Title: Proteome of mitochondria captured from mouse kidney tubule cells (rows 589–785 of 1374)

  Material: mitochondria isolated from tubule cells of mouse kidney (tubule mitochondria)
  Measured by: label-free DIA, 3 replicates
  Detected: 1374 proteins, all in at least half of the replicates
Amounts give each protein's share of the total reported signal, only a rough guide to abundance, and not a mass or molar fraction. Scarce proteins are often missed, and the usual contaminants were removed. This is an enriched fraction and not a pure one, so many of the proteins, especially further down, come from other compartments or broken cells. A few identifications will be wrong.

589. Mrpl37	100 ppm, known location: mitochondrion
590. Ap2a2	100 ppm, known location: cell membrane and membrane
591. Hacl1	100 ppm, known location: peroxisome
592. Ncln	100 ppm, known location: endoplasmic reticulum
593. Ctnnb1	100 ppm, known location: cytoplasm and nucleus
594. Surf4	100 ppm, known location: endoplasmic reticulum and Golgi
595. Idh1	100 ppm, known location: cytoplasm and cytosol
596. Col6a3	100 ppm
597. G6pc1	100 ppm, known location: endoplasmic reticulum
598. Slc22a19	99 ppm, known location: apical cell membrane
599. Tmed3	99 ppm, known location: endoplasmic reticulum and Golgi
600. Iah1	99 ppm
601. Acnat1	99 ppm, known location: peroxisome
602. Fkbp2	98 ppm, known location: endoplasmic reticulum
603. Timm10	98 ppm, known location: mitochondrion
604. Mrps27	98 ppm, known location: cytoplasm and mitochondrion
605. Rab35	98 ppm, known location: cell membrane and membrane
606. H6pd	96 ppm, known location: endoplasmic reticulum
607. Tpi1	96 ppm, known location: cytoplasm
608. Sugct	95 ppm, known location: mitochondrion
609. Naglu	95 ppm
610. Mrpl17	95 ppm, known location: mitochondrion
611. Mrpl47	94 ppm, known location: mitochondrion
612. Pm20d1	94 ppm, known location: secreted
613. Sypl1	93 ppm, known location: cytoplasmic vesicle membrane and melanosome
614. Slc34a1	93 ppm, known location: apical cell membrane and cell membrane
615. Gnpat	93 ppm, known location: peroxisome
616. Ndufv3	92 ppm, known location: mitochondrion
617. Lman2	92 ppm, known location: Golgi
618. Susd2	91 ppm, known location: cell membrane
619. Hsd17b12	90 ppm, known location: endoplasmic reticulum
620. Dpep1	90 ppm, known location: apical cell membrane and cell projection
621. Pdp2	90 ppm, known location: mitochondrion
622. Ambp	89 ppm, known location: secreted and endoplasmic reticulum
623. Timm23	89 ppm, known location: mitochondrion
624. Tmed2	89 ppm, known location: cytoplasmic vesicle membrane and cytoplasmic vesicle
625. Sars2	88 ppm, known location: mitochondrion
626. Ppia	88 ppm, known location: cytoplasm and secreted
627. Tmed7	88 ppm
628. Ppox	88 ppm, known location: mitochondrion
629. Ctnnd1	88 ppm, known location: cell junction and adherens junction
630. Gnb3	87 ppm
631. Stt3a	87 ppm, known location: endoplasmic reticulum
632. Ctnna1	87 ppm, known location: cytoplasm and cytoskeleton
633. Mrpl49	86 ppm, known location: mitochondrion
634. Rab6a	86 ppm, known location: Golgi and cytoplasmic vesicle
635. Mrps22	86 ppm, known location: mitochondrion
636. Tmt1b	85 ppm, known location: endoplasmic reticulum and lipid droplet
637. Chchd3	84 ppm, known location: mitochondrion and cytoplasm
638. Ank3	84 ppm, known location: cytoplasm and cytoskeleton
639. Spg7	84 ppm, known location: mitochondrion
640. Spryd4	83 ppm
641. Cpd	83 ppm, known location: cell membrane
642. Osbpl8	83 ppm, known location: endoplasmic reticulum and nucleus
643. Hagh	83 ppm, known location: mitochondrion and cytoplasm
644. Nlrx1	82 ppm, known location: mitochondrion
645. Stx7	82 ppm, known location: early endosome membrane
646. Stt3b	82 ppm, known location: endoplasmic reticulum
647. Eno1	82 ppm, known location: cytoplasm and cell membrane
648. Atad1	82 ppm, known location: mitochondrion and peroxisome
649. Slc25a36	82 ppm, known location: mitochondrion
650. Rab1a	81 ppm, known location: Golgi and endoplasmic reticulum
651. Cnpy2	81 ppm, known location: endoplasmic reticulum
652. Slc47a1	81 ppm, known location: cell membrane and apical cell membrane
653. Oxnad1	80 ppm
654. Clic4	80 ppm, known location: cytoplasm and cytoskeleton
655. Pnpt1	80 ppm, known location: cytoplasm and mitochondrion
656. Itgb1	80 ppm, known location: cell membrane and cell projection
657. Dtymk	79 ppm
658. Gsn	79 ppm, known location: cytoplasm and cytoskeleton
659. Mrpl58	79 ppm, known location: mitochondrion
660. Mrpl13	79 ppm, known location: mitochondrion
661. Slc8a1	78 ppm, known location: cell membrane
662. Mrpl40	77 ppm, known location: mitochondrion
663. Lars2	77 ppm, known location: mitochondrion
664. Crocc	77 ppm, known location: cytoplasm and cytoskeleton
665. Uggt1	77 ppm, known location: endoplasmic reticulum
666. Fis1	77 ppm, known location: mitochondrion and peroxisome
667. Mpv17	77 ppm, known location: mitochondrion
668. Cltrn	77 ppm, known location: cell membrane
669. Echdc1	76 ppm, known location: cytoplasm and cytosol
670. Slc22a1	76 ppm, known location: basolateral cell membrane and apical cell membrane
671. Rmnd1	76 ppm, known location: mitochondrion
672. Epcam	76 ppm, known location: lateral cell membrane and cell junction
673. Slc22a2	75 ppm, known location: basolateral cell membrane and basal cell membrane
674. Abcb10	75 ppm, known location: mitochondrion
675. Ywhaz	75 ppm, known location: cytoplasm and melanosome
676. Rab18	75 ppm, known location: endoplasmic reticulum and Golgi
677. Atp6v1d	74 ppm, known location: membrane and cytoplasmic vesicle
678. Mrpl9	73 ppm, known location: mitochondrion
679. Ctsl	73 ppm, known location: lysosome and apical cell membrane
680. Mpp1	73 ppm, known location: cell membrane and cell projection
681. Retsat	73 ppm, known location: endoplasmic reticulum
682. Clic1	73 ppm, known location: nucleus and cytoplasm
683. Ccdc90b	72 ppm, known location: mitochondrion
684. Tm9sf4	72 ppm, known location: membrane and Golgi
685. Mtdh	72 ppm, known location: endoplasmic reticulum and nucleus
686. Tmppe	72 ppm
687. Rdh14	72 ppm
688. Grn	72 ppm, known location: secreted and lysosome
689. Dad1	71 ppm, known location: endoplasmic reticulum
690. Apoa1	70 ppm, known location: secreted
691. Eci2	70 ppm, known location: mitochondrion and peroxisome
692. Mcee	70 ppm, known location: mitochondrion
693. Cyp2d26	70 ppm, known location: endoplasmic reticulum and microsome membrane
694. Mrpl22	70 ppm, known location: mitochondrion
695. Ndufaf3	69 ppm, known location: nucleus and mitochondrion
696. Decr2	69 ppm, known location: peroxisome
697. Mcur1	69 ppm, known location: mitochondrion
698. Mrps7	69 ppm, known location: mitochondrion
699. Atpaf2	69 ppm, known location: mitochondrion
700. Hccs	68 ppm, known location: mitochondrion and membrane
701. Selenbp1	68 ppm, known location: nucleus and cytoplasm
702. Scp2	68 ppm, known location: cytoplasm and peroxisome
703. Rdh13	68 ppm, known location: mitochondrion
704. Fam210a	67 ppm, known location: membrane and mitochondrion
705. Tmlhe	67 ppm, known location: mitochondrion
706. Timm10b	67 ppm, known location: mitochondrion
707. Pcbp1	67 ppm, known location: nucleus and cytoplasm
708. Tomm40	66 ppm, known location: mitochondrion
709. Iba57	66 ppm, known location: mitochondrion
710. Rab10	66 ppm, known location: cytoplasmic vesicle membrane and Golgi
711. Slc3a1	66 ppm, known location: cell membrane and apical cell membrane
712. Ctsc	65 ppm, known location: lysosome
713. Bcs1l	65 ppm, known location: mitochondrion
714. Prdx1	65 ppm, known location: cytoplasm
715. Clpb	64 ppm, known location: mitochondrion
716. Mrps23	64 ppm, known location: mitochondrion
717. Acot1	64 ppm, known location: cytoplasm and cytosol
718. Flnb	64 ppm, known location: cytoplasm and cell cortex
719. Glmp	64 ppm, known location: lysosome
720. Slc12a9	63 ppm, known location: cell membrane and lysosome
721. Timm9	63 ppm, known location: mitochondrion
722. Prcp	63 ppm, known location: lysosome
723. Dguok	63 ppm, known location: mitochondrion and cytoplasm
724. Naaa	62 ppm, known location: lysosome and membrane
725. Me2	62 ppm, known location: mitochondrion
726. Enpp5	62 ppm, known location: secreted and membrane
727. Abcb6	62 ppm, known location: cell membrane and mitochondrion
728. Naxe	62 ppm, known location: mitochondrion and secreted
729. Ociad1	62 ppm, known location: endosome
730. Pptc7	62 ppm, known location: mitochondrion
731. Mrpl10	61 ppm, known location: mitochondrion
732. Asph	61 ppm, known location: endoplasmic reticulum and sarcoplasmic reticulum membrane
733. Slc5a2	61 ppm, known location: apical cell membrane
734. B2m	61 ppm, known location: secreted
735. Acot8	60 ppm, known location: peroxisome
736. Ndufaf2	60 ppm, known location: mitochondrion
737. Ccdc51	60 ppm, known location: mitochondrion
738. Mcu	60 ppm, known location: mitochondrion
739. Slc25a42	60 ppm, known location: mitochondrion
740. Ca5b	60 ppm, known location: mitochondrion
741. Fars2	59 ppm, known location: mitochondrion
742. Mgst1	59 ppm, known location: endoplasmic reticulum and mitochondrion
743. Pdpr	59 ppm, known location: mitochondrion
744. Tmem106b	58 ppm, known location: late endosome membrane and lysosome
745. Sigirr	58 ppm, known location: membrane
746. Tomm70	58 ppm, known location: mitochondrion
747. Rhoa	58 ppm, known location: cell membrane and cytoplasm
748. Supv3l1	58 ppm, known location: nucleus and mitochondrion
749. Mrpl38	58 ppm, known location: mitochondrion
750. Mrps26	57 ppm, known location: mitochondrion
751. Anxa6	57 ppm, known location: cytoplasm and melanosome
752. Mrps34	57 ppm, known location: mitochondrion
753. Atp6v0a1	57 ppm, known location: cytoplasmic vesicle and clathrin-coated vesicle membrane
754. Rhot2	57 ppm, known location: mitochondrion
755. Rab21	57 ppm, known location: endoplasmic reticulum and Golgi
756. Mogs	56 ppm, known location: endoplasmic reticulum
757. Endog	56 ppm, known location: mitochondrion
758. Mup3	56 ppm, known location: secreted
759. Ilk	56 ppm, known location: cell junction and focal adhesion
760. Mrpl53	56 ppm, known location: mitochondrion
761. Ifi30	56 ppm, known location: secreted and lysosome
762. Mgam	56 ppm
763. Mrpl45	55 ppm, known location: mitochondrion
764. Ctss	55 ppm, known location: lysosome and secreted
765. Mrrf	55 ppm, known location: mitochondrion
766. Ctbs	55 ppm, known location: lysosome
767. Actr3	54 ppm, known location: cytoplasm and cytoskeleton
768. Galnt11	54 ppm, known location: Golgi
769. Yars2	54 ppm, known location: mitochondrion
770. Hars2	54 ppm, known location: mitochondrion
771. Fbp1	53 ppm
772. Atp6v1b1	53 ppm, known location: apical cell membrane and basolateral cell membrane
773. Irgm1	53 ppm, known location: Golgi and cell membrane
774. Slc22a7	53 ppm, known location: basolateral cell membrane and apical cell membrane
775. Mrps5	53 ppm, known location: mitochondrion
776. Ears2	53 ppm, known location: mitochondrion
777. Tmem143	52 ppm, known location: membrane
778. Card19	52 ppm, known location: endoplasmic reticulum and mitochondrion
779. Mrps18b	52 ppm, known location: mitochondrion
780. Erap1	52 ppm, known location: endoplasmic reticulum
781. Dhtkd1	52 ppm, known location: mitochondrion
782. Cars2	52 ppm, known location: mitochondrion
783. Man2b2	52 ppm, known location: secreted
784. Cox20	51 ppm, known location: mitochondrion
785. Hexa	51 ppm, known location: lysosome